Hippocampal proteome of vehicle-treated ApoE4-TR:5xFAD mice (rows 1–493 of 2467)

ApoE4-TR:5xFAD mice carry the human APOE4 gene in place of mouse Apoe, together with 5xFAD transgenes bearing familial Alzheimer's mutations in APP and PSEN1 that drive early amyloid deposition. Starting at 6 to 7.5 months of age, these animals received vehicle (diluted strawberry syrup) by mouth for eight weeks, as controls for a study of DDL-218, an oral small molecule proposed to raise SirT1 expression by relieving ApoE4-mediated repression of its promoter. After saline perfusion, the hippocampus, dissected together with adjacent entorhinal cortex, was analysed.

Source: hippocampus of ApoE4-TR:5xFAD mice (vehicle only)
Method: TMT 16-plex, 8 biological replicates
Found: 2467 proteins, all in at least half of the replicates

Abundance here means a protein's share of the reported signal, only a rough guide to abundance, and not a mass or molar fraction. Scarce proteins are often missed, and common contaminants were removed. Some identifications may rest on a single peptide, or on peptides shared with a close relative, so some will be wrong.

1. Actb	22000 ppm
2. Sptan1	14000 ppm
3. Tubb2a	13000 ppm
4. Atp1a3	12000 ppm
5. Gapdh	10000 ppm
6. Aldoa	9300 ppm
7. Atp5f1a	9100 ppm
8. Pkm	9000 ppm
9. Hspa8	8800 ppm
10. Cltc	8800 ppm
11. Sptbn1	8400 ppm
12. Dpysl2	7900 ppm
13. Hsp90aa1	7400 ppm
14. Camk2a	7400 ppm
15. Nsf	7200 ppm
16. Atp5f1b	7100 ppm
17. Mdh2	7100 ppm
18. Dnm1	6700 ppm
19. Plp1	6400 ppm
20. Slc25a4	6100 ppm
21. Tuba4a	5800 ppm
22. Eno1	5700 ppm
23. Cnp	5200 ppm
24. Stxbp1	5100 ppm
25. Gfap	4900 ppm
26. Ywhaz	4800 ppm
27. Gnao1	4500 ppm
28. Ckb	4400 ppm
29. Ldhb	4400 ppm
30. Hk1	4300 ppm
31. Gstm1	4300 ppm
32. Prdx1	4200 ppm
33. Tuba1a	4100 ppm
34. Pgk1	4000 ppm
35. Dync1h1	3900 ppm
36. Nefl	3900 ppm
37. Hspd1	3800 ppm
38. Aco2	3800 ppm
39. Eef1a1	3700 ppm
40. Gpi	3700 ppm
41. Vdac1	3700 ppm
42. Hist1h2bq	3600 ppm
43. Ap2b1	3600 ppm
44. Cs	3400 ppm
45. Tpi1	3400 ppm
46. Syt1	3400 ppm
47. Ppia	3300 ppm
48. Got1	3300 ppm
49. Plec	3300 ppm
50. Hsp90ab1	3300 ppm
51. Vcp	3200 ppm
52. Map2	3100 ppm
53. Glud1	3100 ppm
54. Idh3a	3000 ppm
55. Got2	2900 ppm
56. Atp6v1a	2900 ppm
57. Ank2	2900 ppm
58. Ppp3ca	2800 ppm
59. Atp1a1	2800 ppm
60. Hbb-bs	2700 ppm
61. Mbp	2700 ppm
62. Ywhah	2600 ppm
63. Map1a	2600 ppm
64. Gdi1	2600 ppm
65. Ncam1	2500 ppm
66. Dlat	2500 ppm
67. Cox4i1	2500 ppm
68. Amph	2500 ppm
69. Mdh1	2500 ppm
70. Sptbn2	2500 ppm
71. Mapk1	2500 ppm
72. Pygb	2500 ppm
73. Sucla2	2400 ppm
74. Ina	2400 ppm
75. Tpm3	2300 ppm
76. Uqcrc2	2300 ppm
77. Synj1	2300 ppm
78. Ap2a2	2300 ppm
79. Ldha	2200 ppm
80. Atp1b1	2200 ppm
81. Slc25a5	2200 ppm
82. Gnb1	2100 ppm
83. Snca	2100 ppm
84. Uba1	2100 ppm
85. Sod2	2100 ppm
86. Pdha1	2100 ppm
87. Dld	2100 ppm
88. Slc25a3	2100 ppm
89. Pdhb	2100 ppm
90. Ap2a1	2000 ppm
91. Glul	2000 ppm
92. Rab3a	2000 ppm
93. Gm20390	2000 ppm
94. Cntn1	2000 ppm
95. Eno2	2000 ppm
96. Prdx6	2000 ppm
97. Prdx2	2000 ppm
98. Hspe1	2000 ppm
99. Nefm	2000 ppm
100. Ap2m1	1900 ppm
101. Aldoc	1900 ppm
102. Gpd2	1900 ppm
103. Atp6v1b2	1900 ppm
104. Prdx5	1900 ppm
105. Immt	1900 ppm
106. Rps27a	1900 ppm
107. Ywhag	1900 ppm
108. Calr	1900 ppm
109. Arf3	1900 ppm
110. Syn2	1800 ppm
111. Sh3gl2	1800 ppm
112. Atp6v1e1	1800 ppm
113. Fh	1800 ppm
114. Fasn	1800 ppm
115. Atp6v1c1	1800 ppm
116. Cycs	1800 ppm
117. Ndufv1	1700 ppm
118. Gm11273	1700 ppm
119. Rab14	1700 ppm
120. Hist2h2aa1	1700 ppm
121. Ahcyl1	1700 ppm
122. Atp1a2	1700 ppm
123. Pacsin1	1700 ppm
124. Rab1b	1700 ppm
125. Atp2b2	1700 ppm
126. H4c1	1700 ppm
127. Tnr	1700 ppm
128. Hba-a1	1700 ppm
129. Cox6c	1600 ppm
130. Atp6v0d1	1600 ppm
131. Cfl1	1600 ppm
132. Npepps	1600 ppm
133. Pdia3	1600 ppm
134. Pfkm	1600 ppm
135. Ndufa4	1600 ppm
136. Tomm70	1600 ppm
137. Stx1b	1600 ppm
138. Tkt	1600 ppm
139. Map2k1	1600 ppm
140. Arpc4	1600 ppm
141. Napg	1500 ppm
142. Hspa4	1500 ppm
143. Idh3b	1500 ppm
144. Myo5a	1500 ppm
145. Myh10	1500 ppm
146. Pdhx	1500 ppm
147. Nptn	1500 ppm
148. Park7	1500 ppm
149. Rps4x	1500 ppm
150. Atp5f1c	1400 ppm
151. Ca2	1400 ppm
152. Ckmt1	1400 ppm
153. H1-4	1400 ppm
154. Oxct1	1400 ppm
155. Atp5po	1400 ppm
156. Cadps	1400 ppm
157. Ndufs1	1400 ppm
158. Ncdn	1400 ppm
159. Ywhae	1400 ppm
160. Crmp1	1400 ppm
161. Actn1	1400 ppm
162. Eef2	1300 ppm
163. Map1b	1300 ppm
164. Thy1	1300 ppm
165. Ndrg2	1300 ppm
166. Vsnl1	1300 ppm
167. Dmxl2	1300 ppm
168. Sdhb	1300 ppm
169. Mtco2	1300 ppm
170. Cyfip2	1300 ppm
171. Taldo1	1300 ppm
172. Snap91	1300 ppm
173. Cct7	1300 ppm
174. Syn1	1300 ppm
175. Alb	1300 ppm
176. Phb2	1300 ppm
177. Cct6a	1300 ppm
178. Cap2	1200 ppm
179. Vdac2	1200 ppm
180. Atp2b1	1200 ppm
181. Wdr1	1200 ppm
182. Sept7	1200 ppm
183. Aldh2	1200 ppm
184. Hspa5	1200 ppm
185. Map6	1200 ppm
186. Eef1g	1200 ppm
187. Oxr1	1200 ppm
188. Ube2v2	1200 ppm
189. Wdr7	1200 ppm
190. Rpl6	1200 ppm
191. Dlst	1200 ppm
192. Slc3a2	1200 ppm
193. Slc25a22	1200 ppm
194. Septin6	1100 ppm
195. Rtn3	1100 ppm
196. Uqcrq	1100 ppm
197. Pfkp	1100 ppm
198. Slc12a5	1100 ppm
199. Arpc2	1100 ppm
200. Cpne6	1100 ppm
201. Rab7a	1100 ppm
202. Psat1	1100 ppm
203. Dctn2	1100 ppm
204. Clta	1100 ppm
205. Dnm1l	1100 ppm
206. Crym	1100 ppm
207. Acat1	1100 ppm
208. Hsph1	1100 ppm
209. Cct8	1100 ppm
210. Akr1a1	1100 ppm
211. Ndufs2	1100 ppm
212. Cox5a	1000 ppm
213. Coro1a	1000 ppm
214. Pebp1	1000 ppm
215. Hnrnpa2b1	1000 ppm
216. Aldh6a1	1000 ppm
217. Dpp6	1000 ppm
218. Gnaq	1000 ppm
219. Actr1a	1000 ppm
220. Slc25a12	990 ppm
221. Dynll2	990 ppm
222. Rps2	980 ppm
223. Cct3	970 ppm
224. Cap1	970 ppm
225. Aldh1l1	970 ppm
226. Mog	970 ppm
227. Hadha	960 ppm
228. Anxa5	960 ppm
229. Arpc3	960 ppm
230. Hspa9	960 ppm
231. Prkcb	950 ppm
232. Sfpq	950 ppm
233. Ctnnb1	940 ppm
234. Palm	940 ppm
235. Slc1a2	940 ppm
236. Ppp2cb	940 ppm
237. Opa1	940 ppm
238. Tufm	940 ppm
239. Stmn1	940 ppm
240. Nfasc	940 ppm
241. Basp1	940 ppm
242. Slc25a11	920 ppm
243. Ppid	910 ppm
244. Acly	910 ppm
245. Syngap1	910 ppm
246. Hist2h3c1	900 ppm
247. Hspa4l	900 ppm
248. Septin3	900 ppm
249. Cotl1	890 ppm
250. Ppp2r1a	890 ppm
251. Anxa6	890 ppm
252. Etfb	880 ppm
253. Rab11b	870 ppm
254. Septin5	860 ppm
255. Vdac3	850 ppm
256. Uchl1	850 ppm
257. Bcan	850 ppm
258. Hsp90b1	850 ppm
259. Atp6v0a1	850 ppm
260. Slc17a7	850 ppm
261. Uqcrb	840 ppm
262. Tppp	840 ppm
263. Stip1	840 ppm
264. Gpd1l	830 ppm
265. Prps1l3	830 ppm
266. Psd3	830 ppm
267. Idh1	830 ppm
268. Pgrmc1	830 ppm
269. Prkcg	830 ppm
270. Phf24	830 ppm
271. Akr1b1	820 ppm
272. Atp6v1h	820 ppm
273. Rps3	820 ppm
274. Tubb4a	820 ppm
275. Epb41l1	810 ppm
276. Rap1a	810 ppm
277. H1-0	810 ppm
278. Ugp2	800 ppm
279. Ndufa13	790 ppm
280. Syp	790 ppm
281. Fabp3	790 ppm
282. Mapre3	790 ppm
283. Pitpna	790 ppm
284. Gstm5	790 ppm
285. Ptprz1	790 ppm
286. Atp5mf	790 ppm
287. Phb1	790 ppm
288. Ndufab1	780 ppm
289. Gria2	770 ppm
290. Sv2b	770 ppm
291. Gsta4	770 ppm
292. Snap25	770 ppm
293. Ndufs3	770 ppm
294. Atp5pd	760 ppm
295. Arpc1a	760 ppm
296. Epb41l3	760 ppm
297. Cnrip1	760 ppm
298. Vim	760 ppm
299. Hpca	750 ppm
300. Ap1b1	750 ppm
301. Rab2a	750 ppm
302. Actr2	750 ppm
303. Plcb1	750 ppm
304. Gls	740 ppm
305. Pfkl	740 ppm
306. Rps3a	740 ppm
307. Psmd1	740 ppm
308. Ctsd	720 ppm
309. Rufy3	720 ppm
310. Ncan	720 ppm
311. Necap1	720 ppm
312. Eef1a2	720 ppm
313. Rdx	720 ppm
314. St13	710 ppm
315. Acot7	710 ppm
316. Hnrnph1	710 ppm
317. Ykt6	710 ppm
318. Mapre2	710 ppm
319. Pafah1b1	700 ppm
320. Atp1b2	700 ppm
321. Atp5mc2	700 ppm
322. Arpc5	690 ppm
323. Ddb1	690 ppm
324. Pgm1	680 ppm
325. P4hb	680 ppm
326. Baiap2	680 ppm
327. Echs1	680 ppm
328. Ppp1r7	680 ppm
329. Lgi1	680 ppm
330. Capzb	670 ppm
331. Gda	670 ppm
332. Atp2a2	670 ppm
333. Ddx5	670 ppm
334. Rpl4	670 ppm
335. Lin7c	660 ppm
336. Map1lc3b	660 ppm
337. Purb	660 ppm
338. Ran	660 ppm
339. Hnrnpk	660 ppm
340. Cand1	660 ppm
341. Mapt	660 ppm
342. Cyc1	660 ppm
343. Nefh	650 ppm
344. Ncl	650 ppm
345. Aldh5a1	650 ppm
346. Prdx3	650 ppm
347. Atp8a1	650 ppm
348. Rps19	650 ppm
349. Rab6a	650 ppm
350. Tagln3	640 ppm
351. Pcx	640 ppm
352. Gm45713	640 ppm
353. Sv2a	640 ppm
354. Cox6b1	640 ppm
355. Ctbp1	630 ppm
356. Gstp1	630 ppm
357. Lap3	630 ppm
358. Camk2b	620 ppm
359. Cttn	620 ppm
360. Idh3g	620 ppm
361. Napb	620 ppm
362. Sfxn3	620 ppm
363. Grin1	610 ppm
364. Bin1	610 ppm
365. Nckap1	610 ppm
366. Slc6a11	610 ppm
367. Rtn1	610 ppm
368. Ube2n	610 ppm
369. Rps23	610 ppm
370. Bsn	610 ppm
371. Pals2	610 ppm
372. Pura	600 ppm
373. Slc8a2	600 ppm
374. Npm1	600 ppm
375. Nono	600 ppm
376. Srcin1	600 ppm
377. Canx	600 ppm
378. Ogt	600 ppm
379. Lsamp	580 ppm
380. Rps13	580 ppm
381. Auh	580 ppm
382. Pgd	580 ppm
383. Sdha	580 ppm
384. Hapln1	570 ppm
385. Ogdh	570 ppm
386. Gria1	570 ppm
387. Cct4	570 ppm
388. H1-2	570 ppm
389. Rps11	560 ppm
390. Pcmt1	560 ppm
391. Suclg1	560 ppm
392. Gm11361	560 ppm
393. Otub1	560 ppm
394. Rps16	560 ppm
395. Pea15	560 ppm
396. Actr3	550 ppm
397. Syngr1	550 ppm
398. Psma7	550 ppm
399. Hspa12a	550 ppm
400. Lrpprc	550 ppm
401. Gm20425	550 ppm
402. Adh5	550 ppm
403. Atp5f1e	550 ppm
404. Dctn1	540 ppm
405. Rps9	540 ppm
406. Rpl8	540 ppm
407. Camkv	540 ppm
408. Pak1	540 ppm
409. Kcnab2	540 ppm
410. Aqp4	530 ppm
411. Plxna4	530 ppm
412. Rpl7	530 ppm
413. Kif5c	530 ppm
414. Scamp5	530 ppm
415. Ndufa5	530 ppm
416. Hp1bp3	530 ppm
417. Aars1	530 ppm
418. Cct2	530 ppm
419. Glo1	530 ppm
420. Septin9	520 ppm
421. Slc4a4	520 ppm
422. Idh2	520 ppm
423. Hadhb	520 ppm
424. Ap3b2	520 ppm
425. Usp5	520 ppm
426. Syngr3	510 ppm
427. Syncrip	510 ppm
428. Gdi2	510 ppm
429. Phyhipl	510 ppm
430. Nrcam	510 ppm
431. Kpnb1	510 ppm
432. Macf1	510 ppm
433. Glod4	510 ppm
434. Phgdh	500 ppm
435. Arhgdia	500 ppm
436. Lta4h	500 ppm
437. Gng2	500 ppm
438. Rps25	500 ppm
439. Dlg4	500 ppm
440. Rad23b	500 ppm
441. Fahd2a	500 ppm
442. Yars	500 ppm
443. Impa1	500 ppm
444. Pcbp2	500 ppm
445. Hadh	500 ppm
446. Abr	490 ppm
447. Gnas	490 ppm
448. Psmc1	490 ppm
449. Tpp2	490 ppm
450. Dars1	490 ppm
451. Ndufa10	490 ppm
452. Gprin1	480 ppm
453. Psmb5	480 ppm
454. Atp6v1d	480 ppm
455. Acaa2	480 ppm
456. Dpp10	480 ppm
457. Homer1	480 ppm
458. Ak1	480 ppm
459. Gm45837	470 ppm
460. Iqsec1	470 ppm
461. Pfn1	470 ppm
462. Arhgap1	470 ppm
463. Sbf1	470 ppm
464. Anks1b	470 ppm
465. Gmfb	470 ppm
466. Abat	470 ppm
467. Gabra1	460 ppm
468. Tln2	460 ppm
469. Grhpr	460 ppm
470. Ddah1	460 ppm
471. Rtn4	460 ppm
472. Nt5dc3	460 ppm
473. Igsf8	450 ppm
474. Prkar2b	450 ppm
475. Gatd3	450 ppm
476. Rpl3	450 ppm
477. Gphn	450 ppm
478. Cbr1	450 ppm
479. Ywhaq	450 ppm
480. Erc2	450 ppm
481. Cct5	450 ppm
482. Ap3m2	450 ppm
483. Tst	450 ppm
484. Uqcrc1	450 ppm
485. Rps7	440 ppm
486. Esd	440 ppm
487. Cacnb4	440 ppm
488. Atp5me	440 ppm
489. Qdpr	440 ppm
490. Arl8b	440 ppm
491. Ntm	440 ppm
492. Efhd2	440 ppm
493. Atp5pb	440 ppm

The most abundant proteins are what brain tissue typically yields: actin, tubulins and spectrins, glycolytic enzymes, mitochondrial ATP synthase subunits and the neuronal Na+/K+-ATPase Atp1a3. Synaptic machinery such as Camk2a, Nsf, dynamin-1, Stxbp1 and synaptotagmin-1 ranks high. Myelin proteins (Plp1, Cnp) and the astrocyte marker Gfap show that glia contribute as well as neurons.